Homo sapiens GMCL1, Germ cell-less protein-like 1 [Q96IK5]

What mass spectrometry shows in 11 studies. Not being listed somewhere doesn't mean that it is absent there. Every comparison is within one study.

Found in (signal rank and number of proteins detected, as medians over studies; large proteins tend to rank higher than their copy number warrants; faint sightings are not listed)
  MDA-MB-231 cells | rank 6400 of 9400 (1 study)

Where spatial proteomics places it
  nucleus | NCI-H1975 cells, NCI-H2009 cells, NCI-H727 cells, HEK293 cells
  nucleus, including nucleolus | HCC827 cells, MCF7 cells, U251 cells

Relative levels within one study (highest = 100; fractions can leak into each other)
  LCC2 cells 100, HCC1187 cells 79, HCC1937 cells 66, HCC70 cells 63, down to SK-BR-3 cells 56

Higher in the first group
  MLN4924 (2 µM, 24 h) vs DMSO, in human HEK293T cells: 1.7-fold (n=3)

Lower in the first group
  ancestral SARS-CoV-2 (7 days) vs UV-inactivated ancestral virus, in human Calu-3 lung adenocarcinoma cells: 1.4-fold (n=3)
  CB039 (24 h) vs DMSO, in human HCT-116 colon cancer cells: 2.4-fold (n=4)
  hypoxia (1% O2, 1 week) vs normoxia (21% O2), in human HEK293 wild-type cells: 2.5-fold (n=3)
  reconditioning with whole blood vs decellularized, in tissue-engineered human veins: 1.3-fold (n=15)

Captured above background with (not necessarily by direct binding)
  3D spheres enriched for cancer stem cells vs adherent 2D culture, in primary high-grade serous ovarian cancer cells derived from patient ascites and cultured ex vivo: 2.8-fold (n=10)